== CNNM2 (Metal transporter CNNM2) in Homo sapiens ==

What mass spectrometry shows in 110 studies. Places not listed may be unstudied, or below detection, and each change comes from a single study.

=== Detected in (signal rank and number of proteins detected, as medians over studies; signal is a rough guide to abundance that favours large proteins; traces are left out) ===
iPSC-derived cortical neurons: #1000 of 4600 (1 study)
prefrontal cortex: #2500 of 8500 (1 study)
iPSC-derived dopaminergic neurons: #2800 of 8800 (1 study)
iPSC-derived neural cells: #3100 of 8300 (1 study)
UPMM2 cells: #1900 of 3000 (1 study)
kidney tubulointerstitium: #3000 of 6800 (1 study)
iPSC-derived neurons: #3100 of 6900 (3 studies, 1600 to 3700)
Purkinje cells: #2200 of 3400 (1 study)
head and neck squamous cell carcinoma tumor: #3700 of 9200 (1 study)
iPSC-derived neuronal cells: #3600 of 7600 (1 study)
induced neurons: #3600 of 7600 (3 studies, 3500 to 4900)
kidney tubules: #2900 of 5000 (1 study)
cerebellum: #2600 of 3800 (2 studies)
colon goblet cells: #3500 of 6800 (1 study)
D283 Med cells: #4300 of 9600 (1 study)
cerebral cortex: #3300 of 5600 (3 studies, 3100 to 3600)
embryoid bodies: #4600 of 9500 (1 study)
temporal cortex: #3500 of 5300 (1 study)
substantia nigra: #3400 of 5000 (2 studies, 3300 to 3400)
VL-17A cells: #3800 of 6100 (1 study)
colon organoids: #4300 of 7500 (1 study)
hippocampus: #3700 of 5300 (1 study)
kidney: #4100 of 6400 (1 study)
iPSC-derived cardiomyocytes: #5400 of 11000 (1 study)
induced pluripotent stem cells: #4700 of 8100 (5 studies, 4400 to 5600)
iPSC-derived retinal pigment epithelium: #4600 of 7600 (1 study)
MEL202 R625G-DEG cells: #4700 of 7900 (1 study)
A375 cells: #5100 of 9000 (1 study)
HAP1 cells: #4600 of 7100 (1 study)
A549-hACE2 cells: #4500 of 6700 (1 study)
embryonic stem cells: #4700 of 7300 (2 studies, 3600 to 5900)
HCT116 cells: #5000 of 7800 (9 studies, middle half 3600 to 5500)
SH-SY5Y cells: #5300 of 8700 (3 studies, 4000 to 5500)
white matter: #4800 of 6900 (1 study)
trophectoderm-like cells: #5400 of 8600 (1 study)
Huh7 cells: #5000 of 7200 (3 studies, 2000 to 6800)
TT cells: #5300 of 8100 (1 study)
Merkel cell carcinoma xenograft tumor (Homo sapiens with Mus musculus): #6100 of 11000 (1 study)
A549 cells: #5200 of 7800 (2 studies, 5100 to 5400)
cerebral organoids: #5300 of 7800 (1 study)
medulloblastoma: #5400 of 8200 (1 study)
HepG2 cells: #5400 of 8200 (3 studies, 3100 to 6100)
medulloblastoma tumor: #5500 of 8300 (1 study)
CD4+ T cells: #5300 of 7700 (1 study)
Flp-In T-REx 293 cells: #5600 of 8300 (1 study)
HEK293T cells: #5800 of 8900 (4 studies, 3900 to 6500)
MAST109 cells: #5800 of 8700 (1 study)
MCF7 cells: #5800 of 8600 (1 study)
COR-L24 cells: #5900 of 8500 (1 study)
LS180 cells: #7400 of 11000 (1 study)

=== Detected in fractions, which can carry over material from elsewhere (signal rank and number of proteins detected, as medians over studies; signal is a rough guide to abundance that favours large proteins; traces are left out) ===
HEK293T cells, lysosomes: #330 of 2700 (1 study)
REH cells, cell surface: #540 of 2300 (1 study)
plasma cells, cell surface: #950 of 3500 (1 study)

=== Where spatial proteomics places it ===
plasma membrane: U2OS cells, HCC827 cells, NCI-H322 cells, U251 cells, HEK293 cells, iNeurons

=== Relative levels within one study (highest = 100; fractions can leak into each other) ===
biliary tract cancer cell lines 100, endometrium cancer cell lines 97, upper aerodigestive tract cancer cell lines 86, soft tissue cancer cell lines 79, down to haematopoietic and lymphoid cancer cell lines 28
MCF7 cells 100, HCC1569 cells 95, BT-549 cells 82, LCC2 cells 57, down to HCC1187 cells 41
CAL-51 cells 100, HCC1419 cells 99, MCF7 cells 88, MDA-MB-157 cells 64, down to BT-20 cells 39
SUM185PE cells 100, BT-549 cells 71, MDA-MB-453 cells 61, HCC1599 cells 57, down to HCC1937 cells 47
REH cells cell surface 100, TOM-1 cells cell surface 32, EBV B lymphoblastoid cells cell surface 23, SEM cells cell surface 19, down to BEL-1 cells cell surface 4
fractions of neural stem cells: nucleus 100, whole 57, cytosol 47
fractions of HEK293T cells: REEP5-positive ER membrane vesicles 100, microsomes 42, whole 20
fractions of HEK293T cells: SEC61b-positive ER membrane vesicles 100, microsomes 47, whole 26

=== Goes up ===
human A375 melanoma cells; vemurafenib (24 h) vs untreated: 1.5-fold (n=3)
10-week cortical organoids differentiated from human induced pluripotent stem cells vs human induced pluripotent stem cells (UCLiOO017-A-1 line); cortical organoids (IDMA medium) vs undifferentiated iPSCs: 1.6-fold (n=3)
human neural stem cells differentiated in culture for 14 days vs human neural stem cells in culture; 14 days of differentiation (PBS) vs undifferentiated: 2.9-fold (n=3)
embryoid bodies differentiated from human HS980 embryonic stem cells vs human HS980 embryonic stem cells; embryoid body differentiation vs undifferentiated stem cells: 1.8-fold (n=3)
human HT-1080 fibrosarcoma cells; RSL3 vs vehicle (DMSO): 1.4-fold (n=3)
proliferative early-passage human IMR90 lung fibroblasts; DMAG-17 (3 days) vs untreated: 1.6-fold (n=3)
proliferative early-passage human IMR90 lung fibroblasts; serum starvation (0.01% FBS, 1 day) vs complete medium: 1.7-fold (n=3)
human hiPSC-derived Ngn2-induced neurons vs human hiPSCs; Ngn2-induced neurons (18 days) vs hiPSCs: 2.2-fold (n=2)
H9 human embryonic stem cells differentiating into induced neurons by NGN2 induction; day 1 vs day 0 of neuronal differentiation: 1.5-fold (n=2)
H9 human embryonic stem cells differentiating into induced neurons by NGN2 induction; day 2 vs day 0 of neuronal differentiation: 2-fold (n=2)
H9 human embryonic stem cells differentiating into induced neurons by NGN2 induction; day 4 vs day 0 of neuronal differentiation: 1.6-fold (n=2)
H9 human embryonic stem cells differentiating into induced neurons by NGN2 induction; day 6 vs day 0 of neuronal differentiation: 1.6-fold (n=2); this study has 3 more such comparisons
human iPSC-derived NGN2-induced glial-free excitatory neurons (igNeurons) differentiated from iPSCs; day 15 vs day 9 of differentiation: 1.9-fold (n=3)
human iPSC-derived cells carrying doxycycline-inducible NGN2, cultured feeder-free; day 7 of neuronal induction vs undifferentiated iPSCs: 2.6-fold (n=3)
human iPSC-derived cells carrying doxycycline-inducible NGN2, cultured feeder-free; day 14 of neuronal induction vs undifferentiated iPSCs: 3.7-fold (n=3)
human KOLF2.1J iPSCs differentiated into neurons in culture; day 10 of neuronal differentiation vs undifferentiated iPSCs: 2-fold (n=5)
human KOLF2.1J iPSCs differentiated into neurons in culture; day 14 of neuronal differentiation vs undifferentiated iPSCs: 2.8-fold (n=5)
human KOLF2.1J iPSCs differentiated into neurons in culture; day 21 of neuronal differentiation vs undifferentiated iPSCs: 3.1-fold (n=5)
human KOLF2.1J iPSCs differentiated into neurons in culture; day 28 of neuronal differentiation vs undifferentiated iPSCs: 4.5-fold (n=5)
human NGN3-inducible iPSC-derived neurons (NGN3m line) differentiated in culture; day 5 vs day 3 of doxycycline-induced NGN3 differentiation: quantified only in Day 5 (n=3)
human Ff-I01 iPSCs differentiated into hepatocyte-like cells in 2D culture; day 9 of differentiation vs day 0 iPSCs: 1.5-fold (n=3)
human Ff-I01 iPSCs differentiated into hepatocyte-like cells in 2D culture; day 11 of differentiation vs day 0 iPSCs: 2.3-fold (n=3)
human Ff-I01 iPSCs differentiated into hepatocyte-like cells in 2D culture; day 13 of differentiation vs day 0 iPSCs: 2-fold (n=3)
human LUHMES cells differentiated towards neurons in culture; day 15 of differentiation vs day 0, wild type: quantified only in WT day 15 (n=3)
human PANC-1 pancreatic cancer cells; RMC-7977 (168 h) vs DMSO: 1.8-fold (n=3)
human PaTu-8902 pancreatic cancer cells; 5 uM brequinar (7 days) vs DMSO: 1.6-fold (n=3)
human ReNcell neural stem cells differentiated into neurons; day 3 vs day 0 of neuronal induction, 2D culture: 1.6-fold (n=2)
human ReNcell neural stem cells differentiated into neurons; day 8 vs day 0 of neuronal induction, 2D culture: 1.7-fold (n=2)
human SH-SY5Y neuroblastoma cells; differentiated vs undifferentiated, wild type: 2.5-fold (n=3)
human SH-SY5Y neuroblastoma cells; retinoic acid in 10% FBS for 6 days vs undifferentiated: 5.2-fold (n=3)
human SH-SY5Y neuroblastoma cells; retinoic acid then retinoic acid plus TPA in 10% FBS for 6 days vs undifferentiated: 3.2-fold (n=3)
human SH-SY5Y neuroblastoma cells; retinoic acid in 3% FBS for 6 days vs undifferentiated: 9.8-fold (n=3)
human SH-SY5Y neuroblastoma cells; retinoic acid then retinoic acid plus TPA in 3% FBS for 6 days vs undifferentiated: 4.1-fold (n=3)
human SW1222 colorectal cancer cells; hypoxia vs normoxia, both at pH 6.4: 2.1-fold (n=3)
PMA-differentiated human THP-1 macrophages; MVA infection (12 h) vs mock-infected (12 h): 1.4-fold (n=2)
human naive pluripotent stem cells differentiated in 2D culture toward trophectoderm; 2% DMSO vs N2B27 medium without DMSO: 1.9-fold

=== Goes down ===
human 22Rv1 prostate cancer cells vs human RWPE-1 benign prostate epithelial cells; 22Rv1 prostate cancer cells vs benign RWPE-1 cells, both in MEM: quantified only in RWPE-1 MEM (n=3)
human HEK293 cells; SDHA knockout vs control: 1.5-fold (n=3)
proliferative early-passage human IMR90 lung fibroblasts; hydrogen peroxide (2 h, lysed 24 h later) vs untreated: 1.8-fold (n=3)
human induced pluripotent stem cells differentiated into keratinocytes in culture; day 17 of differentiation vs day 0: 2.2-fold (n=5)
human Ff-I01 iPSCs differentiated into hepatocyte-like cells in 2D culture; day 4 of differentiation vs day 0 iPSCs: 1.7-fold (n=2)
human Ff-I01 iPSCs differentiated into hepatocyte-like cells in 2D culture; day 21 of differentiation vs day 0 iPSCs: 1.8-fold (n=3)
membrane proteins from human lung adenocarcinoma cell lines; CL1-5 cell line vs CL1-0 cell line: 1.7-fold (n=3)
human MCF7 breast cancer cells; long-term estrogen-deprived (LTED) vs parental, both serum-starved and unstimulated: 4.2-fold (n=3)
human MCF7 breast cancer cells; long-term estrogen-deprived (LTED) cells in their own estrogen-free medium vs parental cells in normal medium: quantified only in parental (n=3)
human MCF7 breast cancer cells; tamoxifen-resistant (TAMR) cells with 4-hydroxytamoxifen vs parental cells in normal medium: 1.9-fold (n=3)
human OMM2.5 uveal melanoma cells expressing Cas9 with a doxycycline-inducible CDS2 sgRNA; doxycycline-induced CDS2 knockout vs DMSO vehicle: 1.4-fold (n=3)
pancreatic cells differentiated in vitro from human embryonic stem cell line HUES8; day 59 duct-like organoids vs day 13 pancreatic progenitors: 2.1-fold (n=3)
human PC3 prostate cancer cells vs human RWPE-1 benign prostate epithelial cells; PC3 prostate cancer cells vs benign RWPE-1 cells, both in MEM: 1.7-fold (n=3)

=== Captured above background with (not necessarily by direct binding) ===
anti-HA pull-downs from human A549 cells expressing HA-tagged viral proteins; HA-SARS-CoV-2 ORF3 pull-down vs control pull-down: 4.1-fold (n=4)
PhastID proximity-labeling streptavidin pull-downs from human A549 cells; KRAS G12C PhastID pull-down vs no-bait control: 17-fold (n=3)
PhastID proximity-labeling streptavidin pull-downs from human A549 cells; KRAS G12D PhastID pull-down vs no-bait control: 6.8-fold (n=3)
PhastID proximity-labeling streptavidin pull-downs from human A549 cells; KRAS G12V PhastID pull-down vs no-bait control: 7.3-fold (n=3)
anti-FLAG pull-downs from human BT-12 atypical teratoid rhabdoid tumor cells; 3xFLAG-AMBRA1 pull-down vs 3xFLAG alone: quantified only in BT12 AMBRA1 (n=5)
anti-CK1α immunoprecipitates from human cultured cells; wild-type (0 h) CK1α pull-down vs CK1α knockout: 2-fold (n=4)
anti-CK1α immunoprecipitates from human cultured cells; wild-type (2 h) CK1α pull-down vs CK1α knockout: 2.1-fold (n=4)
cell surface of human 293T cells; biotinylated glycoproteins vs non-biotinylated background, parental cells: 120-fold (n=4)
streptavidin pull-downs of APEX2-labelled proteins from human HEK293T cells expressing APEX2 fusion constructs; wild-type ZFP36L1-APEX2 pull-down vs GFP-APEX2 control: 2.3-fold (n=3)
streptavidin pull-downs of biotinylated proteins from human HEK293 T-REx cells expressing miniTurboID-V5; PRICKLE3 miniTurboID vs miniTurboID alone: 3.2-fold (n=5)

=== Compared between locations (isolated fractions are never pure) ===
human HEK293T cells expressing cleavable epitope-tagged REEP5; microsomes vs cell lysate: 1.9-fold higher (n=3)
human neural stem cells; nucleus vs whole cell input: 1.6-fold higher (n=4)
human neural stem cells; nucleus vs cytosol: 2.1-fold higher (n=4)
Homo sapiens cell surface; RS4;11 B-ALL cells vs EBV B lymphoblastoid cells: 3.6-fold lower (n=3)

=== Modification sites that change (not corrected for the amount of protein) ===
K297 acetylation (Q9H8M5): human HAP1 cells; HDAC3 knockout with catalytically inactive HDAC3 vs wild type: 1.4-fold higher (n=3)